Plekhg6, Pleckstrin homology domain-containing family G member 6, Mus musculus [Q8R0J1]

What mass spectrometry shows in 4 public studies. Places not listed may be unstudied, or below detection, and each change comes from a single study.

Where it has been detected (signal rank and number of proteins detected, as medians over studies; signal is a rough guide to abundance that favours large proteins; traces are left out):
• intestinal crypts [no. 2800 of 4100 (1 study)]
• MIN6 cells [no. 5100 of 8300 (1 study)]

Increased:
• EpCAM+ colonic epithelial cells sorted from distal colon of C57BL/6 mice | C. rodentium-attached vs non-attached cells, wild-type infection at 6 dpi | 1.8-fold (n=3)
• EpCAM+ colonic epithelial cells sorted from distal colon of C57BL/6 mice | C. rodentium-attached vs non-attached cells, CRM12 infection at 6 dpi | 1.5-fold (n=3)

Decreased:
• EpCAM+ colonic epithelial cells sorted from distal colon of C57BL/6 mice | wild-type C. rodentium-attached cells (6 dpi) vs uninfected | 2.6-fold (n=3)
• EpCAM+ colonic epithelial cells sorted from distal colon of C57BL/6 mice | CRM12 C. rodentium-attached cells (6 dpi) vs uninfected | 2.1-fold (n=3)
• intestinal epithelial cells isolated from the colon of mice | wild-type Citrobacter rodentium infection vs uninfected | 2.1-fold (n=2)